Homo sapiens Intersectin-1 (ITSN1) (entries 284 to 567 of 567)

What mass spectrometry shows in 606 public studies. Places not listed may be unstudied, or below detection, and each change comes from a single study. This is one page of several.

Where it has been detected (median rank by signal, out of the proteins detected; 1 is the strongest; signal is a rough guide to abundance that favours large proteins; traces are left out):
* LM3 cells — #2900 of 5300 (1 study)
* N/TERT-1 keratinocytes — #3300 of 6900 (1 study)
* iPSC-derived cardiomyocytes — #3200 of 6200 (5 studies, 1700 to 4000)
* melanoma — #3500 of 7300 (1 study)
* bronchial epithelial cells (Homo sapiens with Severe acute respiratory syndrome coronavirus 2) — #3000 of 5400 (1 study)
* KM12L4a cells — #3000 of 5600 (1 study)
* bronchial epithelial cells — #3000 of 5500 (1 study)
* EA.hy926 cells — #3600 of 7900 (2 studies)
* breast — #3300 of 6600 (2 studies, 2600 to 4000)
* right atrial appendage — #2600 of 3900 (1 study)
* U2OS cells — #3500 of 7400 (9 studies, middle half 3000 to 3600)
* iPSC-derived endothelial cells — #3300 of 6700 (1 study)
* Ewing sarcoma xenograft tumors (Homo sapiens with Mus musculus) — #3000 of 5600 (1 study)
* NALM-6 cells — #3700 of 8100 (1 study)
* MEL202 R625G-DEG cells — #3600 of 7900 (1 study)
* SiHa cells (Homo sapiens with Human papillomavirus type 16) — #2600 of 3900 (1 study)
* HEK293 cells — #3500 of 7100 (27 studies, middle half 2800 to 4300)
* Calu-3 cells — #3500 of 7400 (1 study)
* monocyte-derived mature dendritic cells (Homo sapiens with Human alphaherpesvirus 2) — #2600 of 3900 (1 study)
* Huh7 cells (Homo sapiens with SARS coronavirus) — #3300 of 6500 (1 study)
* T47D cells — #3200 of 5800 (2 studies, 1800 to 4600)
* Jurkat cells — #3700 of 7700 (5 studies, 3000 to 4800)
* DU145 cells — #3300 of 6200 (2 studies, 3200 to 3400)
* NIH:OVCAR-3 cells — #3000 of 4900 (1 study)
* SK-N-BE(2) cells — #3400 of 6600 (2 studies, 3000 to 3900)
* bronchial epithelial cells (Homo sapiens with Severe acute respiratory syndrome-related coronavirus) — #3100 of 5400 (1 study)
* ovarian tumor — #3600 of 7300 (3 studies, 2400 to 4100)
* A549-ACE2 cells (Homo sapiens with Severe acute respiratory syndrome-related coronavirus) — #2900 of 4800 (1 study)
* OKF6/TERT1 cells — #2700 of 4100 (1 study)
* liver metastasis — #3600 of 7000 (1 study)
* T-ALL cells — #3700 of 7500 (1 study)
* keratinocytes — #2700 of 4200 (1 study)
* HepG2 cells — #3700 of 7700 (13 studies, middle half 3300 to 4300)
* SK-MEL-28 cells — #4400 of 11000 (1 study)
* A375 cells — #3800 of 8000 (4 studies, 3700 to 5300)
* prostate cancer cells — #3900 of 8400 (2 studies, 1900 to 5900)
* pancreatic stroma — #3100 of 5300 (1 study)
* urinary bladder — #2900 of 4600 (1 study)
* Ewing sarcoma cells — #3700 of 7300 (1 study)
* 2-cell embryo — #3400 of 6100 (1 study)
* endothelial cells — #2900 of 4300 (1 study)
* brainstem — #2800 of 4000 (1 study)
* 293T cells (Homo sapiens with Severe acute respiratory syndrome coronavirus 2) — #3800 of 7600 (1 study)
* SKOV3-IP1 cells — #3500 of 6300 (1 study)
* SK-OV-3 cells — #3100 of 4800 (3 studies, 2200 to 3200)
* OVSAHO cells — #3100 of 5000 (1 study)
* germinal vesicle oocytes — #3400 of 6000 (1 study)
* telencephalic organoids — #3400 of 5900 (1 study)
* H4 cells — #3200 of 5100 (1 study)
* 293T cells — #3900 of 7600 (1 study)
* SK-N-SH cells (Homo sapiens with Severe acute respiratory syndrome coronavirus 2) — #3000 of 4600 (1 study)
* T-REx-293 cells — #3800 of 7100 (2 studies, 3500 to 4100)
* MM.1S cells — #3700 of 6800 (5 studies, 2200 to 4300)
* SK-MEL-2 cells — #4000 of 8000 (1 study)
* HaCaT cells — #4100 of 8400 (3 studies, 2500 to 4400)
* RKO cells — #3800 of 7100 (2 studies, 2800 to 4900)
* iPSC-derived midbrain progenitor cells — #3700 of 6700 (1 study)
* differentiated neural progenitor cells — #3500 of 5900 (1 study)
* A549 cells — #4000 of 7400 (11 studies, middle half 3300 to 4300)
* left ventricle — #3600 of 6200 (3 studies, 2400 to 3700)
* MIA PaCa-2 cells — #3600 of 6100 (5 studies, 1400 to 5800)
* PC-3 cells — #4000 of 7500 (4 studies, 3500 to 4200)
* BE(2)-C cells — #4000 of 7400 (1 study)
* SW480 cells — #4200 of 7900 (5 studies, 3500 to 5600)
* HMC3 cells — #4300 of 8200 (1 study)
* U-87 MG cells — #4200 of 7900 (2 studies, 3400 to 5000)
* K562 cells — #4300 of 8100 (5 studies, 2900 to 4800)
* CaOV3 cells — #3400 of 5000 (1 study)
* KM12SM cells — #3900 of 6700 (1 study)
* SEM cells — #4300 of 8100 (1 study)
* interventricular septum — #3600 of 5400 (1 study)
* NCI-H292 cells — #3700 of 6000 (1 study)
* LP-1 cells — #4400 of 8100 (1 study)
* LS174T cells — #3800 of 6000 (1 study)
* NCI-H660 cells — #4800 of 9500 (1 study)
* LGG275 astrocytoma cells — #3600 of 5300 (1 study)
* PNT1A cells — #3600 of 5300 (1 study)
* LNCaP cells — #3800 of 6000 (3 studies, 2600 to 4100)
* Calu-3 cells (Homo sapiens with Severe acute respiratory syndrome coronavirus 2) — #4300 of 7400 (2 studies, 3400 to 5100)
* myocardium — #3900 of 6000 (1 study)
* transplanted colon organoids — #4100 of 6700 (1 study)
* colon organoids — #4300 of 7500 (1 study)
* SW620 cells — #4500 of 7900 (1 study)
* colorectal tumor — #4500 of 8000 (2 studies, 4000 to 5000)
* OPM-2 cells — #4500 of 8100 (1 study)
* Flp-In 293 cells — #4400 of 7700 (1 study)
* iPSC-derived microglia — #4100 of 6500 (1 study)
* SET-2 cells — #3900 of 5900 (1 study)
* skin tumor — #4100 of 6500 (1 study)
* DKFZ-BT66 cells — #4000 of 5700 (1 study)
* MCF7 and T47D cells — #4500 of 7400 (1 study)
* DLD-1 cells — #5100 of 9300 (2 studies, 4800 to 5400)
* gastric cancer cell lines — #4600 of 7500 (1 study)
* PSN1 cells — #5000 of 8900 (1 study)
* 22Rv1 cells — #4200 of 6200 (2 studies, 3500 to 4900)
* KM12C cells — #4400 of 6800 (1 study)
* MCF7 cells — #4800 of 7800 (9 studies, middle half 3900 to 5300)
* PANC-1 cells — #4900 of 8200 (2 studies, 4800 to 5000)
* EBC-1 cells — #4600 of 7100 (1 study)
* colon goblet cells — #4600 of 6800 (1 study)
* A549 cells (Homo sapiens with Influenza A virus) — #5300 of 8800 (2 studies, 5100 to 5500)
* LS1034 cells — #5100 of 7900 (1 study)
* prostate cancer organoids — #4800 of 7100 (1 study)
* cultured cancer cells — #5200 of 8300 (1 study)
* WM239A cells — #4900 of 7200 (1 study)
* lymphoma cell lines — #5600 of 9100 (1 study)

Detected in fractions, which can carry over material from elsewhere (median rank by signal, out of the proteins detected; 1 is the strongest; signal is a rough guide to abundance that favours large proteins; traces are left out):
* culture medium, virions (Mason-Pfizer monkey virus with Homo sapiens) — #34 of 140 (1 study)
* LAPC-4 cells, extracellular vesicles — #410 of 5600 (1 study)
* angular gyrus, sarkosyl-insoluble fraction — #610 of 7500 (1 study)
* brain, sarkosyl-insoluble fraction — #380 of 2500 (1 study)
* iPSC-derived astrocytes, extracellular vesicles — #490 of 2700 (1 study)
* retina, lysis buffer extract — #660 of 4400 (1 study)
* adipocytes, mitochondria — #460 of 2000 (1 study)
* fibroblasts, organelles (Homo sapiens with Murine respirovirus) — #880 of 6700 (1 study)
* fibroblasts, organelles — #880 of 6700 (1 study)
* iPSC-derived astrocytes, culture medium — #690 of 3100 (1 study)
* Huh7 cells, cytoplasm — #930 of 5700 (1 study)
* angular gyrus, Sarkosyl-soluble fraction — #800 of 4000 (1 study)
* iPSC-derived motor neurons, synaptosomes — #820 of 3300 (1 study)
* fibroblasts, nucleus (Homo sapiens with Murine respirovirus) — #1200 of 6600 (1 study)
* fibroblasts, nucleus — #1200 of 6600 (1 study)
* fetal cortex cerebroids, soluble ECM fraction — #810 of 2800 (1 study)
* hippocampus, lysis buffer extract — #1100 of 4300 (1 study)
* HBEC34-KT cells, culture medium — #1200 of 5000 (1 study)
* foreskin fibroblasts, cytoplasm — #1500 of 5900 (1 study)
* fibroblasts, cytosol — #1700 of 6100 (1 study)
* cerebral cortex, microvessels — #1700 of 6100 (1 study)
* fibroblasts, cytosol (Homo sapiens with Murine respirovirus) — #1700 of 5900 (1 study)

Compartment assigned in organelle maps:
* cytosol, including cytoskeleton — HCC827 cells
* cytosol — SGBS adipocytes, SGBS preadipocytes

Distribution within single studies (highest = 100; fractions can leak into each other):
* thyroid cancer cells 100, pleura cancer cell lines 94, kidney cancer cell lines 93, prostate cancer cell lines 90, down to upper aerodigestive tract cancer cell lines 49
* HCC1569 cells 100, BT-549 cells 93, HCC1187 cells 81, HCC1954 cells 75, down to LCC2 cells 44
* HCC1419 cells 100, MDA-MB-157 cells 90, CAL-51 cells 69, BT-20 cells 61, down to MCF7 cells 44
* induced pluripotent stem cells 100, HT-29 cells 35, RKO cells 21
* RPMI-7951 cells 100, A375 cells 64, G-361 cells 53, SH-4 cells 49, down to SK-MEL-3 cells 45
* NCI-H2030 cells 100, NCI-H1975 cells 75, LPS141 cells 67, SK-MEL-147 cells 54, down to Jurkat cells 11
* MIA PaCa-2 cells 100, SW1990 cells 99, AsPC-1 cells 35, PANC-1 cells 25, down to Panc 10.05 cells 15
* KURAMOCHI cells 100, NIH:OVCAR-3 cells 68, A2780 cells 53, SK-OV-3 cells 52, down to JHOC-5 cells 15
* fractions of HEK293T cells: whole 100, microsomes 54, REEP5-positive ER membrane vesicles 38
* fractions of HEK293T cells: whole 100, microsomes 49, SEC61b-positive ER membrane vesicles 34
* fractions of MDA-MB-231 cells: large extracellular vesicles 100, motile vesicles 98, small extracellular vesicles 69, blebbisomes 49

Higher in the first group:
* human A549-ACE2 cells | DZNep vs vehicle, mock-infected | quantified only in mock DZNep (n=4)
* engineered cardiac microtissues from human embryonic stem cell-derived cardiomyocytes and fibroblasts | hESC-macrophage engraftment vs no macrophages, day 3 | 1.6× (n=7)
* differentiated epithelial cells of human colon organoids grown in vitro vs stem cells of human colon organoids grown in vitro | differentiated cells vs stem cells | 1.5× (n=3)
* 10-week cortical organoids differentiated from human induced pluripotent stem cells vs human induced pluripotent stem cells (UCLiOO017-A-1 line) | cortical organoids (IDMA medium) vs undifferentiated iPSCs | 2.1× (n=3)
* human neural stem cells differentiated in culture for 14 days vs human neural stem cells in culture | 14 days of differentiation (PBS) vs undifferentiated | 1.5× (n=3)
* human neocortex-derived neuroepithelial stem cell cultures | 90 days of differentiation vs undifferentiated stem cells | 1.5× (n=3)
* human neocortex-derived neuroepithelial stem cell cultures | 120 days of differentiation vs undifferentiated stem cells | 1.7× (n=2)
* FACS-sorted erythroid cells from in vitro differentiation of human CD34+ hematopoietic stem and progenitor cells | orthochromatic stage vs polychromatophilic stage | 2× (n=4)
* human HCC827 lung adenocarcinoma cells | gefitinib-resistant HCC827/GR vs parental HCC827 | 2.3× (n=3)
* human Flp-In T-REx HEK293 cells inducibly expressing V5-FLAG-tagged GCase or empty vector | L444P GCase overexpression vs empty vector | 1.3× (n=2)
* human HEK293 cells grown on galactose medium | HA-tagged Orf9b expression vs mock, in TOM70 knockdown cells | quantified only in KD Orf9b (n=4)
* hepatic progenitor cells (day 9 of differentiation) derived from human embryonic stem cells | HNF4A DNA-binding domain deletion vs wild type, at day 9 | 1.7× (n=4)
* human HT-1080 cells | PSTK knockout vs wild type, both treated with BSO | 2.2× (n=5)
* human hiPSC-derived Ngn2-induced neurons vs human hiPSCs | Ngn2-induced neurons (18 days) vs hiPSCs | 2.6× (n=2)
* human iPSC-derived NGN2-induced glial-free excitatory neurons (igNeurons) differentiated from iPSCs | day 40 neurons vs undifferentiated iPSCs | quantified only in Day 40 (n=3)
* human KOLF2.1J iPSCs differentiated into neurons in culture | day 21 of neuronal differentiation vs undifferentiated iPSCs | 1.6× (n=5)
* human KOLF2.1J iPSCs differentiated into neurons in culture | day 28 of neuronal differentiation vs undifferentiated iPSCs | 1.9× (n=5)
* human LUHMES cells differentiated towards neurons in culture | day 15 of differentiation vs day 0, wild type | 3.5× (n=3)
* human MDA-MB-231 breast cancer cells | palbociclib (7 days) vs DMSO, in serum-containing medium | 1.4× (n=2)
* human MDA-MB-231 breast cancer cells | palbociclib (7 days) vs DMSO, serum-free medium for the last 24 h | 1.4× (n=3)
* human MHH-ES-1 Ewing sarcoma cells with doxycycline-inducible EWSR1-FLI1 shRNA | doxycycline-induced EWSR1-FLI1 knockdown vs untreated | 1.8× (n=3)
* human ReNcell neural stem cells differentiated into neurons | day 3 vs day 0 of neuronal induction, 2D culture | 2× (n=2)
* human ReNcell neural stem cells differentiated into neurons | day 8 vs day 0 of neuronal induction, 2D culture | 2.6× (n=2)
* human ReNcell neural stem cells differentiated into neurons | day 18 vs day 0 of neuronal induction, 2D culture | 1.9× (n=2)
* human ReNcell neural stem cells differentiated into neurons | day 3 vs day 0 of neuronal induction, 3D culture | 1.4× (n=2)
* human ReNcell neural stem cells differentiated into neurons | day 8 vs day 0 of neuronal induction, 3D culture | 1.4× (n=2)
* human SH-SY5Y neuroblastoma cells | differentiated vs undifferentiated, wild type | 1.6× (n=3)
* human SH-SY5Y neuroblastoma cells | differentiation for 10 days vs undifferentiated, wild type | 1.7× (n=3)
* human SKOV3-IP1 ovarian cancer cells | 500 nM decitabine vs untreated | 1.8× (n=3)
* human SUM159 breast cancer cells | MZ1-resistant vs parental | 2.3× (n=4)
* PMA-differentiated human THP-1 macrophages vs human THP-1 cells | PMA-differentiated M0 macrophages vs undifferentiated THP-1 monocytes | 1.7× (n=3)
* human WI-38 fibroblast cells | aging vs control | 1.5×

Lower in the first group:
* primary B cells isolated from human peripheral blood and cultured | EBV infection (2 days) vs uninfected | 1.4× (n=3)
* primary B cells isolated from human peripheral blood and cultured | EBV infection (4 days) vs uninfected | 1.7× (n=3)
* primary B cells isolated from human peripheral blood and cultured | EBV infection (7 days) vs uninfected | 1.8× (n=3)
* primary B cells isolated from human peripheral blood and cultured | EBV infection (14 days) vs uninfected | 1.9× (n=3)
* primary B cells isolated from human peripheral blood and cultured | EBV infection (28 days) vs uninfected | 1.9× (n=3)
* brain tissue from human donors | c9+FTLD-TDP vs healthy control | 1.7× (n=10)
* surgically resected breast tissue from patients with triple-negative breast cancer | triple-negative breast tumor vs matched adjacent non-tumor tissue | 1.7× (n=9)
* human HEK293 wild-type cells | hypoxia (1% O2, 1 week) vs normoxia (21% O2) | 1.5× (n=3)
* human HEK293T cells | cysteine-free medium vs complete medium (24 h) | 1.6× (n=4)
* human HEK293T cells | MG132 vs DMSO in cysteine-free medium | 1.6× (n=4)
* 3D spheroids of primary human hepatocytes | serum-free substitute vs fetal bovine serum at seeding, 2 weeks culture | quantified only in FBS week 2 (n=4)
* human HFF-1 foreskin fibroblasts | HCMV infection (72 h) vs mock, in wild-type cells | 1.7× (n=4)
* small extracellular vesicles from the supernatant of human iPSC-derived astrocytes | TNFα and IL-1β stimulation (14 days) vs unstimulated | 2.9× (n=5)
* human iPSC-derived cardiomyocytes | day 60 vs day 5 of maturation, wild type | 6× (n=3)
* human iPSC-derived cardiomyocytes | day 60 vs day 5 of maturation, cTnC D65A mutant | 5.9× (n=3)
* human NGN3-inducible iPSC-derived neurons (NGN3m line) differentiated in culture | day 3 vs day 0 of doxycycline-induced NGN3 differentiation | 1.6× (n=3)
* human Ff-I01 iPSCs differentiated into hepatocyte-like cells in 2D culture | day 4 of differentiation vs day 0 iPSCs | 1.5× (n=2)
* human Ff-I01 iPSCs differentiated into hepatocyte-like cells in 2D culture | day 7 of differentiation vs day 0 iPSCs | 1.7× (n=3)
* human Ff-I01 iPSCs differentiated into hepatocyte-like cells in 2D culture | day 9 of differentiation vs day 0 iPSCs | 1.3× (n=3)
* human Ff-I01 iPSCs differentiated into hepatocyte-like cells in 2D culture | day 11 of differentiation vs day 0 iPSCs | 1.7× (n=3); this study has 3 more such comparisons
* in vitro polarized macrophages derived from blood monocytes of healthy donors | M1 polarization (LPS + IFN-gamma) vs M2 polarization (IL-4 + IL-13) | 100× (n=3)
* pancreatic cells differentiated in vitro from human embryonic stem cell line HUES8 | day 59 duct-like organoids vs day 13 pancreatic progenitors | 1.3× (n=3)
* human SK-MEL-2 melanoma cells | CDS2 knockout vs control sgRNA | 1.7× (n=4)
* chromatin fraction of human U2OS cells | H2O2 (20 min) vs untreated | 2× (n=4)
* chromatin fraction of human U2OS cells | H2O2 (60 min) vs untreated | 1.7× (n=4)
* human UM-Chor1 chordoma cells expressing Cas9 | TBXT-inhibiting DARPin D4 vs control DARPin E3_5, both with IGFBP3 knockout | 2× (n=3)

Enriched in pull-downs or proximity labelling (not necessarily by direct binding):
* streptavidin pull-downs of biotinylated proteins from human HEK293 cells | TurboID-CFTR WT pull-down vs non-transfected cells | quantified only in TurboID-CFTR WT (n=4)
* streptavidin pull-downs from human HEK293T cells transiently expressing BirA* fusion proteins | HDAC1-BirA* pull-down vs BirA*-NLS | quantified only in HDAC1 bait (n=3)
* streptavidin pull-downs from human HEK293T cells | miniTurbo-CSNK1G1 (30 min biotin) vs miniTurbo-V5 alone (60 min biotin) | quantified only in CK1γ1 bait (n=3)
* streptavidin pull-downs of APEX2-labelled proteins from human HEK293T cells expressing APEX2 fusion constructs | wild-type ZFP36L1-APEX2 pull-down vs GFP-APEX2 control | 2.2× (n=3)
* probe-labelled protein enrichments from human HEK293T cells | N3pSof probe (100 µM) vs DMSO | quantified only in N3pSof 100 µM (n=4)
* probe-labelled protein enrichments from human HEK293T cells | proN6pA probe (100 µM) vs DMSO | quantified only in proN6pA 100 µM (n=4)
* RIME pull-downs from human LNCaP prostate cancer cells | ARNTL pull-down vs IgG, cells treated with enzalutamide for 48 h | quantified only in ARNTL enzalutamide (n=4)
* streptavidin BioID pull-downs from human LX-2 hepatic stellate cells | BirA-TAZ pull-down vs BirA empty | 4.1× (n=3)
* streptavidin pull-downs of biotinylated proteins from human MRC-5/hTERT lung fibroblasts expressing TurboID fusions | IFNAR1-TurboID vs Lyn11-GFP-TurboID, no IFN-α2 | 2.5× (n=2)
* streptavidin pull-downs of biotinylated proteins from human MRC-5/hTERT lung fibroblasts expressing TurboID fusions | IFNAR1-TurboID vs Lyn11-GFP-TurboID, both with IFN-α2 for 20 min | 2.5× (n=3)

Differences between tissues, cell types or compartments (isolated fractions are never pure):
* Homo sapiens A549 cells | late vs early endosomes, infected without amphotericin B | 2.2× lower (n=3)
* Homo sapiens | primary adipocytes vs stromal vascular fraction | 1.7× higher (n=7)
* extracellular vesicles isolated by density gradient from postmortem brain tissue of individuals with Alzheimer's disease | density fraction 4 (endo-lysosomal-enriched EVs) vs fraction 1 (plasma membrane-enriched EVs) | 1.6× lower (n=8)
* Homo sapiens | cancer-associated fibroblasts vs cancer cell lines | 1.9× higher (n=3)
* human HEK293T cells expressing cleavable epitope-tagged REEP5 | microsomes vs cell lysate | 1.9× lower (n=3)
* human HEK293T cells expressing cleavable epitope-tagged SEC61b | microsomes vs cell lysate | 2.2× lower (n=3)
* Homo sapiens | HT-29 cells vs iPSCs | 2.8× lower (n=3)
* Homo sapiens | hiPS cells vs HEK293 cells, both carrying inducible KRAB-dCas9 | 6.5× higher (n=3)
* Homo sapiens iPSC-derived cortical neurons | neurites vs somata, wild-type ZNF804A | 1.6× higher (n=5)
* Homo sapiens | KURAMOCHI vs OVSAHO cells | 1.9× higher (n=6)
* Homo sapiens | KURAMOCHI vs CAOV3 cells | 2.1× higher (n=6)
* Homo sapiens | hSYN1::dTomato+ neurons vs SOX2::EGFP+ progenitors at day 40 | 1.5× higher (n=3)
* Homo sapiens | hSYN1::dTomato+ neurons vs SOX2::EGFP+ progenitors at day 60 | 1.4× higher (n=3)
* Homo sapiens | hSYN1::dTomato+ neurons vs SOX2::EGFP+ progenitors at day 120 | 1.3× higher (n=3)
* Homo sapiens | RKO cells vs iPSCs | 4.8× lower (n=3)
* Homo sapiens | whole adipose tissue vs stromal vascular fraction | 1.5× higher (n=7)

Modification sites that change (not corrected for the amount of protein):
* S1137 phosphorylation (Q15811): human RPE-1 retinal pigment epithelial cells | kinase-dead DYRK1A(K188R)-SFB vs wild-type DYRK1A-SFB overexpression | 1.5× higher (n=4)
* S203 phosphorylation (Q15811): human BT-474 cells | 10% serum (10 min) vs untreated | 2.3× lower (n=4)
* S203 phosphorylation (Q15811): human DLD-1 cells | 10% serum (10 min) vs untreated | 2.1× lower (n=4)
* S203 phosphorylation (Q15811): human HaCaT cells | 10% serum (10 min) vs untreated | 1.5× lower (n=4)
* S203 phosphorylation (Q15811): human retinal pigment epithelial cells | USP7 inhibitor (4 h) vs untreated | 1.4× higher (n=2)
* S203 phosphorylation (Q15811): human retinal pigment epithelial cells | okadaic acid vs untreated | 1.4× higher (n=3)
* S208 phosphorylation (Q15811): human ML-1 cells | 10% serum (10 min) vs untreated | 34× higher (n=4)
* S313 phosphorylation (Q15811): washed blood platelets from healthy adult volunteers | CRP-XL (10 µg/ml, 5 min) vs resting | 1.8× higher (n=5)
* S315 phosphorylation (Q15811): human HaCaT cells | 10% serum (10 min) vs untreated | 3.7× higher (n=4)
* S315 phosphorylation (Q15811): human HEK293 cells | 14H SGK inhibitor vs DMSO, both with IGF1 | 2.6× lower (n=3)
* S315 phosphorylation (Q15811): human SH-SY5Y neuroblastoma cells, serum-starved for 4 h | 1Ins analog (10 nM, 15 min) vs unstimulated | quantified only in 1Ins analog (n=6)
* S318 phosphorylation (Q15811): human pluripotent stem cells differentiating into cerebral organoids | 8 days vs 0 min of differentiation | 1.6× higher (n=4)
* S559 phosphorylation (Q15811): human D425 medulloblastoma cells | Prostetin (250 nM, 1 h) vs DMSO, both stimulated with bFGF | 2× lower (n=3)
* S559 phosphorylation (Q15811): human RPE-1 retinal pigment epithelial cells | kinase-dead DYRK1A(K188R)-SFB vs wild-type DYRK1A-SFB overexpression | 1.3× lower (n=4)
* S624 phosphorylation (Q15811): human PANC-1 pancreatic carcinoma cells | vvDD-IL2 vaccinia virus infection vs mock | 1.5× higher (n=4)
* S902 phosphorylation (Q15811): human RPE-1 retinal pigment epithelial cells | DYRK1A(WT)-SFB overexpression vs parental | 3.4× higher (n=4)
* S902 phosphorylation (Q15811): human RPE-1 retinal pigment epithelial cells | kinase-dead DYRK1A(K188R)-SFB vs wild-type DYRK1A-SFB overexpression | 4× lower (n=4)
* S904 phosphorylation (Q15811): human BL-2 Burkitt lymphoma cells | 30 min anti-IgM stimulation vs unstimulated, both with DMSO solvent | 1.4× lower (n=2)
* S904 phosphorylation (Q15811): human Jurkat T cells | activation for 6 h vs unstimulated | 1.7× lower (n=3)
* S904 phosphorylation (Q15811): human retinal pigment epithelial cells | USP7 inhibitor (2 h) vs untreated | 1.6× lower (n=3)
* S904 phosphorylation (Q15811): human retinal pigment epithelial cells | USP7 inhibitor (4 h) vs untreated | 1.9× lower (n=2)
* S904 phosphorylation (Q15811): human skin-derived mast cells cultured from skin | SCF (8 min) vs untreated | 1.8× lower (n=3)
* S904 phosphorylation (Q15811): human skin-derived mast cells cultured from skin | SCF (30 min) vs untreated | 2.4× lower (n=3)
* S904 phosphorylation (Q15811): human skin-derived mast cells cultured from foreskin tissue | SCF (8 min) vs untreated | 1.8× lower (n=3)
* S904 phosphorylation (Q15811): human skin-derived mast cells cultured from foreskin tissue | SCF (30 min) vs untreated | 2.4× lower (n=3)
* S976 phosphorylation (Q15811): differentiated human SGBS adipocytes at day 12 | 2 µM rosiglitazone vs solvent control | 2.4× higher (n=4)
* S978 phosphorylation (Q15811): human BL-2 Burkitt lymphoma cells | 30 min anti-IgM stimulation vs unstimulated, both with DMSO solvent | 3.4× higher (n=2)
* S978 phosphorylation (Q15811): human cardiac myocytes (HCM) in culture | 10% serum (10 min) vs untreated | 2.4× higher (n=4)
* S978 phosphorylation (Q15811): human DLD-1 cells | 10% serum (10 min) vs untreated | 2.5× higher (n=4)
* S978 phosphorylation (Q15811): human HEK293 cells | 14H SGK inhibitor vs DMSO, both with IGF1 | 1.7× higher (n=3)
* S978 phosphorylation (Q15811): human MIA PaCa-2 cells | 10% serum (10 min) vs untreated | 1.8× higher (n=4)
* S978 phosphorylation (Q15811): human ML-1 cells | 10% serum (10 min) vs untreated | 1.8× higher (n=4)
* S978 phosphorylation (Q15811): human retinal pigment epithelial cells | USP7 inhibitor (2 h) vs untreated | 1.4× higher (n=3)
* S978 phosphorylation (Q15811): human RPE1 epithelial cells | DYRK1B-SFB overexpression (doxycycline, 36 h) vs DYRK1B control line | 1.4× higher (n=2)
* S981 phosphorylation (Q15811): washed blood platelets from healthy adult volunteers | CRP-XL (10 µg/ml, 5 min) vs resting | 5.1× higher (n=5)
* S981 phosphorylation (Q15811): human RPE1 epithelial cells | DYRK1B-SFB overexpression (doxycycline, 36 h) vs DYRK1B control line | 2× higher (n=2)
* S986 phosphorylation (Q15811): human BL-2 Burkitt lymphoma cells | 30 min anti-IgM stimulation vs unstimulated, both with DMSO solvent | 1.4× lower (n=2)
* S986 phosphorylation (Q15811): human cardiac myocytes (HCM) in culture | 10% serum (10 min) vs untreated | 3.6× lower (n=4)
* S986 phosphorylation (Q15811): human coronary artery endothelial cells in culture | VEGFA (15 min) vs untreated | 2.2× lower (n=4)
* S986 phosphorylation (Q15811): human HaCaT cells | 10% serum (10 min) vs untreated | 31× lower (n=4)
* S986 phosphorylation (Q15811): human HEK293 cells | 14H SGK inhibitor vs DMSO, both with IGF1 | 1.9× lower (n=3)
* S986 phosphorylation (Q15811): human MIA PaCa-2 cells | 10% serum (10 min) vs untreated | 5.6× lower (n=4)
* S986 phosphorylation (Q15811): human ML-1 cells | 10% serum (10 min) vs untreated | 1.5× lower (n=4)
* S986 phosphorylation (Q15811): human RPE1 epithelial cells | DYRK1B-SFB overexpression (doxycycline, 36 h) vs DYRK1B control line | 1.4× lower (n=2)
* S986 phosphorylation (Q15811): differentiated human SGBS adipocytes at day 12 | 2 µM rosiglitazone vs solvent control | 1.7× lower (n=4)
* S986 phosphorylation (Q15811): differentiated human SGBS adipocytes at day 12 vs human SGBS preadipocytes | differentiated adipocytes (solvent) vs preadipocytes | 2.5× higher (n=4)
* S986 phosphorylation (Q15811): human pluripotent stem cells differentiating into cerebral organoids | 4 days vs 0 min of differentiation | 1.3× lower (n=4)
* S986 phosphorylation (Q15811): human U251 glioblastoma cells | 10 µM L41 (72 h) vs untreated | 1.6× higher (n=4)
* S989 phosphorylation (Q15811): human BL-2 Burkitt lymphoma cells | 30 min anti-IgM stimulation vs unstimulated, both with DMSO solvent | 4.3× higher (n=2)
* S989 phosphorylation (Q15811): human cardiac myocytes (HCM) in culture | 10% serum (10 min) vs untreated | 45× higher (n=4)
* S989 phosphorylation (Q15811): human HEK293 cells | 14H SGK inhibitor vs DMSO, both with IGF1 | 1.8× lower (n=3)
* S989 phosphorylation (Q15811): human PANC-1 pancreatic carcinoma cells | vvDD-IL2 vaccinia virus infection vs mock | 1.4× higher (n=4)
* S989 phosphorylation (Q15811): differentiated human SGBS adipocytes at day 12 | 2 µM rosiglitazone vs solvent control | 1.6× lower (n=4)
* S989 phosphorylation (Q15811): differentiated human SGBS adipocytes at day 12 vs human SGBS preadipocytes | differentiated adipocytes (solvent) vs preadipocytes | 2.9× higher (n=4)
* S995 phosphorylation (Q15811): human pluripotent stem cells differentiating into cerebral organoids | 4 days vs 0 min of differentiation | 1.5× higher (n=4)
* T1065 phosphorylation (Q15811): human D425 medulloblastoma cells | Prostetin (250 nM, 1 h) vs DMSO, both stimulated with bFGF | 1.3× lower (n=3)
* T1144 phosphorylation (Q15811): human PANC-1 pancreatic carcinoma cells | vvDD-IL2 vaccinia virus infection vs mock | 1.4× higher (n=4)
* T1144 phosphorylation (Q15811): differentiated human SGBS adipocytes at day 12 | 2 µM rosiglitazone vs solvent control | 3.6× higher (n=4)
* T1144 phosphorylation (Q15811): differentiated human SGBS adipocytes at day 12 vs human SGBS preadipocytes | differentiated adipocytes (solvent) vs preadipocytes | 3.4× lower (n=4)